Cep126 Centrosomal protein of 126 kDa, Mus musculus

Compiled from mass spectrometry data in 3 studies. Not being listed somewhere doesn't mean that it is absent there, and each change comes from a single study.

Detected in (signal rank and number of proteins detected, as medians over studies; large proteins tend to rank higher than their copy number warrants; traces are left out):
- cortical GFP-negative cells  rank 2800 of 4700 (1 study)

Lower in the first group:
- sorted male germ cells from mouse testis; zygotene vs leptotene spermatocytes: 2.1-fold (n=3)

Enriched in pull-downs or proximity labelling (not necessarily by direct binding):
- biotinylated proteins captured from hippocampal CA1 pyramidal neurons of mice; PSD95 intrabody-TurboID vs control TurboID, wild-type mice, 1 month: 2.5-fold (n=4)
- biotinylated proteins captured from hippocampal CA1 pyramidal neurons of mice; PSD95 intrabody-TurboID vs control TurboID, wild-type mice, 6 months: 2.4-fold (n=4)
- biotinylated proteins captured from hippocampal CA1 pyramidal neurons of mice; PSD95 intrabody-TurboID vs control TurboID: 2.4-fold (n=4)